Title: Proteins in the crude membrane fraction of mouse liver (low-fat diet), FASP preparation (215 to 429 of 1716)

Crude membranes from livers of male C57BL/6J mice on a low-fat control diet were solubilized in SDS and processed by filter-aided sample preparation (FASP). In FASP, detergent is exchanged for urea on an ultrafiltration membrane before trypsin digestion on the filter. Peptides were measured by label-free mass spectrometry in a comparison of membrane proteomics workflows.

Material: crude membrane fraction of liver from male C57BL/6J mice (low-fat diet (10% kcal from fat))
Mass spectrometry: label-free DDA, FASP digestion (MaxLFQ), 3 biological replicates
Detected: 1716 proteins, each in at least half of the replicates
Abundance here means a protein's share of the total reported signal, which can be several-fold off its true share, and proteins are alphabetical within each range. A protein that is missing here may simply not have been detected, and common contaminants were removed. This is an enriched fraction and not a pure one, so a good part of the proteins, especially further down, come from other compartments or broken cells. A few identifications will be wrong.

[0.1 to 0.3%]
{"gene": "Aco2", "name": "Aconitate hydratase, mitochondrial", "annotated in": "mitochondrion"}
{"gene": "Aifm1", "name": "Apoptosis-inducing factor 1, mitochondrial", "annotated in": "mitochondrion and cytoplasm"}
{"gene": "Anxa5", "name": "Annexin A5", "annotated in": ""}
{"gene": "Cth", "name": "Cystathionine gamma-lyase", "annotated in": "cytoplasm"}
{"gene": "Hsd17b13", "name": "17-beta-hydroxysteroid dehydrogenase 13", "annotated in": "lipid droplet and endoplasmic reticulum"}
{"gene": "Ndufa4", "name": "Cytochrome c oxidase subunit NDUFA4", "annotated in": "mitochondrion"}
{"gene": "Plin2", "name": "Perilipin-2", "annotated in": "membrane and lipid droplet"}
{"gene": "Rps7", "name": "Small ribosomal subunit protein eS7", "annotated in": "cytoplasm and cytoskeleton"}
{"gene": "Rrbp1", "name": "Ribosome-binding protein 1", "annotated in": "endoplasmic reticulum"}
{"gene": "Vcp", "name": "Transitional endoplasmic reticulum ATPase", "annotated in": "cytoplasm and cytosol"}

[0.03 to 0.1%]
{"symbol": "Aadac", "description": "Arylacetamide deacetylase", "annotated in": "endoplasmic reticulum and microsome membrane"}
{"symbol": "Aass", "description": "Alpha-aminoadipic semialdehyde synthase, mitochondrial", "annotated in": "mitochondrion"}
{"symbol": "Acad11", "description": "Acyl-CoA dehydrogenase family member 11", "annotated in": "peroxisome and mitochondrion"}
{"symbol": "Acads", "description": "Short-chain specific acyl-CoA dehydrogenase, mitochondrial", "annotated in": "mitochondrion"}
{"symbol": "Acly", "description": "ATP-citrate synthase", "annotated in": "cytoplasm and cytosol"}
{"symbol": "Acot1", "description": "Acyl-coenzyme A thioesterase 1", "annotated in": "cytoplasm and cytosol"}
{"symbol": "Acsf2", "description": "Medium-chain acyl-CoA ligase ACSF2, mitochondrial", "annotated in": "mitochondrion"}
{"symbol": "Acsm1", "description": "Acyl-coenzyme A synthetase ACSM1, mitochondrial", "annotated in": "mitochondrion"}
{"symbol": "Adh5", "description": "Alcohol dehydrogenase class-3", "annotated in": "cytoplasm"}
{"symbol": "Akr1c13", "description": "Aldo-keto reductase family 1 member C13", "annotated in": ""}
{"symbol": "Aldh4a1", "description": "Delta-1-pyrroline-5-carboxylate dehydrogenase, mitochondrial", "annotated in": "mitochondrion"}
{"symbol": "Aldoa", "description": "Fructose-bisphosphate aldolase A", "annotated in": "cytoplasm and myofibril"}
{"symbol": "Amacr", "description": "Alpha-methylacyl-CoA racemase", "annotated in": "peroxisome and mitochondrion"}
{"symbol": "Amdhd1", "description": "Probable imidazolonepropionase", "annotated in": ""}
{"symbol": "Anxa6", "description": "Annexin A6", "annotated in": "cytoplasm and melanosome"}
{"symbol": "Apoa4", "description": "Apolipoprotein A-IV", "annotated in": "secreted"}
{"symbol": "Apoe", "description": "Apolipoprotein E", "annotated in": "secreted and extracellular space"}
{"symbol": "Asgr1", "description": "Asialoglycoprotein receptor 1", "annotated in": "membrane"}
{"symbol": "Aspdh", "description": "Aspartate dehydrogenase domain-containing protein", "annotated in": ""}
{"symbol": "Atp1a1", "description": "Sodium/potassium-transporting ATPase subunit alpha-1", "annotated in": "cell membrane and basolateral cell membrane"}
{"symbol": "Atp5me", "description": "ATP synthase F(0) complex subunit e, mitochondrial", "annotated in": "mitochondrion"}
{"symbol": "Atp5mf", "description": "ATP synthase F(0) complex subunit f, mitochondrial", "annotated in": "mitochondrion"}
{"symbol": "Bcap31", "description": "B-cell receptor-associated protein 31", "annotated in": "endoplasmic reticulum"}
{"symbol": "Bckdha", "description": "2-oxoisovalerate dehydrogenase subunit alpha, mitochondrial", "annotated in": "mitochondrion"}
{"symbol": "Bdh1", "description": "D-beta-hydroxybutyrate dehydrogenase, mitochondrial", "annotated in": "mitochondrion"}
{"symbol": "Bpnt1", "description": "3'(2'),5'-bisphosphate nucleotidase 1", "annotated in": ""}
{"symbol": "Bsg", "description": "Basigin", "annotated in": "cell membrane and photoreceptor inner segment"}
{"symbol": "C3", "description": "Complement C3", "annotated in": "secreted and cell surface"}
{"symbol": "Calm1", "description": "Calmodulin-1", "annotated in": "cytoplasm and cytoskeleton"}
{"symbol": "Calr", "description": "Calreticulin", "annotated in": "endoplasmic reticulum and cytoplasm"}
{"symbol": "Canx", "description": "Calnexin", "annotated in": "endoplasmic reticulum and mitochondrion"}
{"symbol": "Cbr1", "description": "Carbonyl reductase [NADPH] 1", "annotated in": "cytoplasm"}
{"symbol": "Cct2", "description": "T-complex protein 1 subunit beta", "annotated in": "cytoplasm"}
{"symbol": "Cct3", "description": "T-complex protein 1 subunit gamma", "annotated in": "cytoplasm"}
{"symbol": "Cct4", "description": "T-complex protein 1 subunit delta", "annotated in": "cytoplasm and melanosome"}
{"symbol": "Cct6a", "description": "T-complex protein 1 subunit zeta", "annotated in": "cytoplasm"}
{"symbol": "Cct8", "description": "T-complex protein 1 subunit theta", "annotated in": "cytoplasm and cytoskeleton"}
{"symbol": "Ces1f", "description": "Carboxylesterase 1F", "annotated in": "lipid droplet and cytoplasm"}
{"symbol": "Ces3b", "description": "Carboxylesterase 3B", "annotated in": "endoplasmic reticulum"}
{"symbol": "Cfl1", "description": "Cofilin-1", "annotated in": "nucleus and cytoplasm"}
{"symbol": "Chdh", "description": "Choline dehydrogenase, mitochondrial", "annotated in": "mitochondrion"}
{"symbol": "Cisd1", "description": "CDGSH iron-sulfur domain-containing protein 1", "annotated in": "mitochondrion"}
{"symbol": "Ckm", "description": "Creatine kinase M-type", "annotated in": "cytoplasm"}
{"symbol": "Cmbl", "description": "Carboxymethylenebutenolidase homolog", "annotated in": "cytoplasm and cytosol"}
{"symbol": "Cox5a", "description": "Cytochrome c oxidase subunit 5A, mitochondrial", "annotated in": "mitochondrion"}
{"symbol": "Cox6c", "description": "Cytochrome c oxidase subunit 6C", "annotated in": "mitochondrion"}
{"symbol": "Cpt1a", "description": "Carnitine O-palmitoyltransferase 1, liver isoform", "annotated in": "mitochondrion"}
{"symbol": "Csad", "description": "Cysteine sulfinic acid decarboxylase", "annotated in": ""}
{"symbol": "Cyp27a1", "description": "Sterol 26-hydroxylase, mitochondrial", "annotated in": "mitochondrion"}
{"symbol": "Cyp2f2", "description": "Cytochrome P450 2F2", "annotated in": "endoplasmic reticulum and microsome membrane"}
{"symbol": "Cyp4a10", "description": "Cytochrome P450 4A10", "annotated in": "endoplasmic reticulum and microsome membrane"}
{"symbol": "Dars1", "description": "Aspartate--tRNA ligase, cytoplasmic", "annotated in": "cytoplasm"}
{"symbol": "Dhrs1", "description": "Dehydrogenase/reductase SDR family member 1", "annotated in": "endoplasmic reticulum"}
{"symbol": "Dhrs4", "description": "Dehydrogenase/reductase SDR family member 4", "annotated in": "peroxisome"}
{"symbol": "Dlat", "description": "Dihydrolipoyllysine-residue acetyltransferase component of pyruvate dehydrogenase complex, mitochondrial", "annotated in": "mitochondrion"}
{"symbol": "Dld", "description": "Dihydrolipoyl dehydrogenase, mitochondrial", "annotated in": "mitochondrion and nucleus"}
{"symbol": "Dlst", "description": "Dihydrolipoyllysine-residue succinyltransferase component of 2-oxoglutarate dehydrogenase complex, mitochondrial", "annotated in": "mitochondrion and nucleus"}
{"symbol": "Dpp4", "description": "Dipeptidyl peptidase 4", "annotated in": "secreted and cell membrane"}
{"symbol": "Dpys", "description": "Dihydropyrimidinase", "annotated in": ""}
{"symbol": "Ebp", "description": "3-beta-hydroxysteroid-Delta(8),Delta(7)-isomerase", "annotated in": "endoplasmic reticulum and nucleus"}
{"symbol": "Ech1", "description": "Delta(3,5)-Delta(2,4)-dienoyl-CoA isomerase, mitochondrial", "annotated in": "mitochondrion and peroxisome"}
{"symbol": "Echs1", "description": "Enoyl-CoA hydratase, mitochondrial", "annotated in": "mitochondrion"}
{"symbol": "Eef1g", "description": "Elongation factor 1-gamma", "annotated in": ""}
{"symbol": "Eif4a1", "description": "Eukaryotic initiation factor 4A-I", "annotated in": "cytoplasm and perinuclear region"}
{"symbol": "Eif5a", "description": "Eukaryotic translation initiation factor 5A-1", "annotated in": "cytoplasm and nucleus"}
{"symbol": "Eppk1", "description": "Epiplakin", "annotated in": "cytoplasm and cytoskeleton"}
{"symbol": "Esd", "description": "S-formylglutathione hydrolase", "annotated in": "cytoplasm and cytoplasmic vesicle"}
{"symbol": "Fabp2", "description": "Fatty acid-binding protein, intestinal", "annotated in": "cytoplasm"}
{"symbol": "Fabp5", "description": "Fatty acid-binding protein 5", "annotated in": "cytoplasm and nucleus"}
{"symbol": "Ftcd", "description": "Formimidoyltransferase-cyclodeaminase", "annotated in": "cytoplasm and cytoskeleton"}
{"symbol": "Gbe1", "description": "1,4-alpha-glucan-branching enzyme", "annotated in": ""}
{"symbol": "Gk", "description": "Glycerol kinase", "annotated in": "mitochondrion and nucleus"}
{"symbol": "Glyat", "description": "Glycine N-acyltransferase", "annotated in": "mitochondrion"}
{"symbol": "Gpd1", "description": "Glycerol-3-phosphate dehydrogenase [NAD(+)], cytoplasmic", "annotated in": "cytoplasm"}
{"symbol": "Gpi", "description": "Glucose-6-phosphate isomerase", "annotated in": "cytoplasm and secreted"}
{"symbol": "Grhpr", "description": "Glyoxylate reductase/hydroxypyruvate reductase", "annotated in": ""}
{"symbol": "Gsta1", "description": "Glutathione S-transferase A1", "annotated in": ""}
{"symbol": "H1-0", "description": "Histone H1.0", "annotated in": "nucleus and chromosome"}
{"symbol": "H1-3", "description": "Histone H1.3", "annotated in": "nucleus and chromosome"}
{"symbol": "H2ac20", "description": "Histone H2A type 2-C", "annotated in": "nucleus and chromosome"}
{"symbol": "Hacd2", "description": "Very-long-chain (3R)-3-hydroxyacyl-CoA dehydratase 2", "annotated in": "endoplasmic reticulum"}
{"symbol": "Hacl1", "description": "2-hydroxyacyl-CoA lyase 1", "annotated in": "peroxisome"}
{"symbol": "Hal", "description": "Histidine ammonia-lyase", "annotated in": ""}
{"symbol": "Hdlbp", "description": "Vigilin", "annotated in": "cytoplasm and nucleus"}
{"symbol": "Hgd", "description": "Homogentisate 1,2-dioxygenase", "annotated in": ""}
{"symbol": "Hint1", "description": "Adenosine 5'-monophosphoramidase HINT1", "annotated in": "cytoplasm and nucleus"}
{"symbol": "Hnrnpa2b1", "description": "Heterogeneous nuclear ribonucleoproteins A2/B1", "annotated in": "nucleus and nucleoplasm"}
{"symbol": "Hnrnpa3", "description": "Heterogeneous nuclear ribonucleoprotein A3", "annotated in": "nucleus"}
{"symbol": "Hnrnpab", "description": "Heterogeneous nuclear ribonucleoprotein A/B", "annotated in": "nucleus and cytoplasm"}
{"symbol": "Hnrnpk", "description": "Heterogeneous nuclear ribonucleoprotein K", "annotated in": "cytoplasm and nucleus"}
{"symbol": "Hoga1", "description": "4-hydroxy-2-oxoglutarate aldolase, mitochondrial", "annotated in": "mitochondrion"}
{"symbol": "Hsd17b11", "description": "Estradiol 17-beta-dehydrogenase 11", "annotated in": "endoplasmic reticulum and lipid droplet"}
{"symbol": "Hsd3b5", "description": "NADPH-dependent 3-keto-steroid reductase Hsd3b5", "annotated in": "endoplasmic reticulum and mitochondrion"}
{"symbol": "Hsp90aa1", "description": "Heat shock protein HSP 90-alpha", "annotated in": "nucleus and cytoplasm"}
{"symbol": "Idh2", "description": "Isocitrate dehydrogenase [NADP], mitochondrial", "annotated in": "mitochondrion"}
{"symbol": "Igkc", "description": "Immunoglobulin kappa constant", "annotated in": ""}
{"symbol": "Ivd", "description": "Isovaleryl-CoA dehydrogenase, mitochondrial", "annotated in": "mitochondrion"}
{"symbol": "Iyd", "description": "Iodotyrosine deiodinase 1", "annotated in": "cell membrane and cytoplasmic vesicle membrane"}
{"symbol": "Khk", "description": "Ketohexokinase", "annotated in": ""}
{"symbol": "Kmo", "description": "Kynurenine 3-monooxygenase", "annotated in": "mitochondrion"}
{"symbol": "Lars1", "description": "Leucine--tRNA ligase, cytoplasmic", "annotated in": "cytoplasm"}
{"symbol": "Lman1", "description": "Protein ERGIC-53", "annotated in": "endoplasmic reticulum and Golgi"}
{"symbol": "Maob", "description": "Amine oxidase [flavin-containing] B", "annotated in": "mitochondrion"}
{"symbol": "Me1", "description": "NADP-dependent malic enzyme", "annotated in": "cytoplasm"}
{"symbol": "Mtarc1", "description": "Mitochondrial amidoxime-reducing component 1", "annotated in": "mitochondrion and membrane"}
{"symbol": "Mthfd1", "description": "C-1-tetrahydrofolate synthase, cytoplasmic", "annotated in": "cytoplasm"}
{"symbol": "Mup1", "description": "Major urinary protein 1", "annotated in": "secreted"}
{"symbol": "Mup20", "description": "Major urinary protein 20", "annotated in": "secreted"}
{"symbol": "Myh1", "description": "Myosin-1", "annotated in": "cytoplasm and myofibril"}
{"symbol": "Naca", "description": "Nascent polypeptide-associated complex subunit alpha, muscle-specific form", "annotated in": "cytoplasm and nucleus"}
{"symbol": "Naxe", "description": "NAD(P)H-hydrate epimerase", "annotated in": "mitochondrion and secreted"}
{"symbol": "Ndufa10", "description": "NADH dehydrogenase [ubiquinone] 1 alpha subcomplex subunit 10, mitochondrial", "annotated in": "mitochondrion"}
{"symbol": "Ndufa12", "description": "NADH dehydrogenase [ubiquinone] 1 alpha subcomplex subunit 12", "annotated in": "mitochondrion"}
{"symbol": "Ndufa2", "description": "NADH dehydrogenase [ubiquinone] 1 alpha subcomplex subunit 2", "annotated in": "mitochondrion"}
{"symbol": "Ndufa6", "description": "NADH dehydrogenase [ubiquinone] 1 alpha subcomplex subunit 6", "annotated in": "mitochondrion"}
{"symbol": "Ndufa7", "description": "NADH dehydrogenase [ubiquinone] 1 alpha subcomplex subunit 7", "annotated in": "mitochondrion"}
{"symbol": "Ndufb11", "description": "NADH dehydrogenase [ubiquinone] 1 beta subcomplex subunit 11, mitochondrial", "annotated in": "mitochondrion"}
{"symbol": "Ndufb3", "description": "NADH dehydrogenase [ubiquinone] 1 beta subcomplex subunit 3", "annotated in": "mitochondrion"}
{"symbol": "Ndufs1", "description": "NADH-ubiquinone oxidoreductase 75 kDa subunit, mitochondrial", "annotated in": "mitochondrion"}
{"symbol": "Ndufs4", "description": "NADH dehydrogenase [ubiquinone] iron-sulfur protein 4, mitochondrial", "annotated in": "mitochondrion"}
{"symbol": "Ndufs7", "description": "NADH dehydrogenase [ubiquinone] iron-sulfur protein 7, mitochondrial", "annotated in": "mitochondrion"}
{"symbol": "Ndufs8", "description": "NADH dehydrogenase [ubiquinone] iron-sulfur protein 8, mitochondrial", "annotated in": "mitochondrion"}
{"symbol": "Nipsnap1", "description": "Protein NipSnap homolog 1", "annotated in": "mitochondrion"}
{"symbol": "Nudt7", "description": "Peroxisomal coenzyme A diphosphatase NUDT7", "annotated in": "peroxisome"}
{"symbol": "Pa2g4", "description": "Proliferation-associated protein 2G4", "annotated in": "cytoplasm and nucleus"}
{"symbol": "Park7", "description": "Parkinson disease protein 7 homolog", "annotated in": "cell membrane and cytoplasm"}
{"symbol": "Pcbd1", "description": "Pterin-4-alpha-carbinolamine dehydratase", "annotated in": "cytoplasm and nucleus"}
{"symbol": "Pcca", "description": "Propionyl-CoA carboxylase alpha chain, mitochondrial", "annotated in": "mitochondrion"}
{"symbol": "Pccb", "description": "Propionyl-CoA carboxylase beta chain, mitochondrial", "annotated in": "mitochondrion"}
{"symbol": "Pck1", "description": "Phosphoenolpyruvate carboxykinase, cytosolic [GTP]", "annotated in": "cytoplasm and cytosol"}
{"symbol": "Pdha1", "description": "Pyruvate dehydrogenase E1 component subunit alpha, somatic form, mitochondrial", "annotated in": "mitochondrion"}
{"symbol": "Pdhb", "description": "Pyruvate dehydrogenase E1 component subunit beta, mitochondrial", "annotated in": "mitochondrion"}
{"symbol": "Pdia6", "description": "Protein disulfide-isomerase A6", "annotated in": "endoplasmic reticulum and cell membrane"}
{"symbol": "Pebp1", "description": "Phosphatidylethanolamine-binding protein 1", "annotated in": "cytoplasm"}
{"symbol": "Pfn1", "description": "Profilin-1", "annotated in": "cytoplasm and cytoskeleton"}
{"symbol": "Pgam1", "description": "Phosphoglycerate mutase 1", "annotated in": ""}
{"symbol": "Pgm1", "description": "Phosphoglucomutase-1", "annotated in": "cytoplasm"}
{"symbol": "Pon3", "description": "Serum paraoxonase/lactonase 3", "annotated in": "secreted and extracellular space"}
{"symbol": "Ppa1", "description": "Inorganic pyrophosphatase", "annotated in": "cytoplasm"}
{"symbol": "Prdx2", "description": "Peroxiredoxin-2", "annotated in": "cytoplasm"}
{"symbol": "Prdx5", "description": "Peroxiredoxin-5, mitochondrial", "annotated in": "mitochondrion and cytoplasm"}
{"symbol": "Psma3", "description": "Proteasome subunit alpha type-3", "annotated in": "cytoplasm and nucleus"}
{"symbol": "Psma4", "description": "Proteasome subunit alpha type-4", "annotated in": "cytoplasm and nucleus"}
{"symbol": "Psma5", "description": "Proteasome subunit alpha type-5", "annotated in": "cytoplasm and nucleus"}
{"symbol": "Psma7", "description": "Proteasome subunit alpha type-7", "annotated in": "cytoplasm and nucleus"}
{"symbol": "Psmb1", "description": "Proteasome subunit beta type-1", "annotated in": "cytoplasm and nucleus"}
{"symbol": "Pzp", "description": "Pregnancy zone protein", "annotated in": "secreted"}
{"symbol": "Qdpr", "description": "Dihydropteridine reductase", "annotated in": ""}
{"symbol": "Rab10", "description": "Ras-related protein Rab-10", "annotated in": "cytoplasmic vesicle membrane and Golgi"}
{"symbol": "Rab1a", "description": "Ras-related protein Rab-1A", "annotated in": "Golgi and endoplasmic reticulum"}
{"symbol": "Ran", "description": "GTP-binding nuclear protein Ran", "annotated in": "nucleus and cytoplasm"}
{"symbol": "Rap1a", "description": "Ras-related protein Rap-1A", "annotated in": "cell membrane and cell junction"}
{"symbol": "Rdx", "description": "Radixin", "annotated in": "cell membrane and cytoplasm"}
{"symbol": "Rpl10a", "description": "Large ribosomal subunit protein uL1", "annotated in": "cytoplasm"}
{"symbol": "Rpl11", "description": "Large ribosomal subunit protein uL5", "annotated in": "nucleus and nucleolus"}
{"symbol": "Rpl12", "description": "Large ribosomal subunit protein uL11", "annotated in": "cytoplasm"}
{"symbol": "Rpl13", "description": "Large ribosomal subunit protein eL13", "annotated in": "cytoplasm"}
{"symbol": "Rpl13a", "description": "Large ribosomal subunit protein uL13", "annotated in": "cytoplasm"}
{"symbol": "Rpl14", "description": "Large ribosomal subunit protein eL14", "annotated in": "cytoplasm"}
{"symbol": "Rpl18", "description": "Large ribosomal subunit protein eL18", "annotated in": "cytoplasm and cytosol"}
{"symbol": "Rpl18a", "description": "Large ribosomal subunit protein eL20", "annotated in": "cytoplasm"}
{"symbol": "Rpl23a", "description": "Large ribosomal subunit protein uL23", "annotated in": "cytoplasm and nucleus"}
{"symbol": "Rpl24", "description": "Large ribosomal subunit protein eL24", "annotated in": "cytoplasm"}
{"symbol": "Rpl26", "description": "Large ribosomal subunit protein uL24", "annotated in": "cytoplasm"}
{"symbol": "Rpl28", "description": "Large ribosomal subunit protein eL28", "annotated in": "cytoplasm"}
{"symbol": "Rpl29", "description": "Large ribosomal subunit protein eL29", "annotated in": "cytoplasm"}
{"symbol": "Rpl35", "description": "Large ribosomal subunit protein uL29", "annotated in": "cytoplasm"}
{"symbol": "Rpl5", "description": "Large ribosomal subunit protein uL18", "annotated in": "cytoplasm and nucleus"}
{"symbol": "Rpl6", "description": "Large ribosomal subunit protein eL6", "annotated in": "cytoplasm and cytosol"}
{"symbol": "Rpl7", "description": "Large ribosomal subunit protein uL30", "annotated in": "cytoplasm"}
{"symbol": "Rpl7a", "description": "Large ribosomal subunit protein eL8", "annotated in": "cytoplasm"}
{"symbol": "Rpl9", "description": "Large ribosomal subunit protein uL6", "annotated in": "cytoplasm"}
{"symbol": "Rps12", "description": "Small ribosomal subunit protein eS12", "annotated in": "nucleus and nucleolus"}
{"symbol": "Rps19", "description": "Small ribosomal subunit protein eS19", "annotated in": "cytoplasm and nucleus"}
{"symbol": "Rps21", "description": "Small ribosomal subunit protein eS21", "annotated in": "cytoplasm and cytosol"}
{"symbol": "Rps4x", "description": "Small ribosomal subunit protein eS4", "annotated in": "cytoplasm and nucleus"}
{"symbol": "Rps5", "description": "Small ribosomal subunit protein uS7", "annotated in": "cytoplasm and nucleus"}
{"symbol": "Rps6", "description": "Small ribosomal subunit protein eS6", "annotated in": "cytoplasm and nucleus"}
{"symbol": "Rps9", "description": "Small ribosomal subunit protein uS4", "annotated in": "cytoplasm and nucleus"}
{"symbol": "Sds", "description": "L-serine dehydratase/L-threonine deaminase", "annotated in": "cytoplasm"}
{"symbol": "Sh3gl1", "description": "Endophilin-A2", "annotated in": "cytoplasm and early endosome membrane"}
{"symbol": "Shmt2", "description": "Serine hydroxymethyltransferase, mitochondrial", "annotated in": "mitochondrion and cytoplasm"}
{"symbol": "Slc25a11", "description": "Mitochondrial 2-oxoglutarate/malate carrier protein", "annotated in": "mitochondrion"}
{"symbol": "Slc25a13", "description": "Electrogenic aspartate/glutamate antiporter SLC25A13, mitochondrial", "annotated in": "mitochondrion"}
{"symbol": "Slc25a20", "description": "Mitochondrial carnitine/acylcarnitine carrier protein", "annotated in": "mitochondrion"}
{"symbol": "Slc27a2", "description": "Long-chain fatty acid transport protein 2", "annotated in": "endoplasmic reticulum and peroxisome"}
{"symbol": "Slco1b2", "description": "Solute carrier organic anion transporter family member 1B2", "annotated in": "cell membrane"}
{"symbol": "Snd1", "description": "Staphylococcal nuclease domain-containing protein 1", "annotated in": "cytoplasm and nucleus"}
{"symbol": "Sod1", "description": "Superoxide dismutase [Cu-Zn]", "annotated in": "cytoplasm and nucleus"}
{"symbol": "Spr", "description": "Sepiapterin reductase", "annotated in": "cytoplasm"}
{"symbol": "Stard10", "description": "START domain-containing protein 10", "annotated in": "cell projection and cilium"}
{"symbol": "Sucla2", "description": "Succinate--CoA ligase [ADP-forming] subunit beta, mitochondrial", "annotated in": "mitochondrion"}
{"symbol": "Suclg2", "description": "Succinate--CoA ligase [GDP-forming] subunit beta, mitochondrial", "annotated in": "mitochondrion"}
{"symbol": "Taldo1", "description": "Transaldolase", "annotated in": "nucleus and cytoplasm"}
{"symbol": "Tmx1", "description": "Thioredoxin-related transmembrane protein 1", "annotated in": "endoplasmic reticulum and mitochondrion"}
{"symbol": "Tufm", "description": "Elongation factor Tu, mitochondrial", "annotated in": "mitochondrion"}
{"symbol": "Ugdh", "description": "UDP-glucose 6-dehydrogenase", "annotated in": ""}
{"symbol": "Ugt1a1", "description": "UDP-glucuronosyltransferase 1A1", "annotated in": "endoplasmic reticulum"}
{"symbol": "Ugt2a3", "description": "UDP-glucuronosyltransferase 2A3", "annotated in": "membrane"}
{"symbol": "Ugt3a2", "description": "UDP-glucuronosyltransferase 3A2", "annotated in": "membrane"}
{"symbol": "Uqcrb", "description": "Cytochrome b-c1 complex subunit 7", "annotated in": "mitochondrion"}
{"symbol": "Uroc1", "description": "Urocanate hydratase", "annotated in": ""}
{"symbol": "Urod", "description": "Uroporphyrinogen decarboxylase", "annotated in": "cytoplasm and cytosol"}
{"symbol": "Vdac2", "description": "Non-selective voltage-gated ion channel VDAC2", "annotated in": "mitochondrion and membrane"}
{"symbol": "Ywhae", "description": "14-3-3 protein epsilon", "annotated in": "nucleus and cytoplasm"}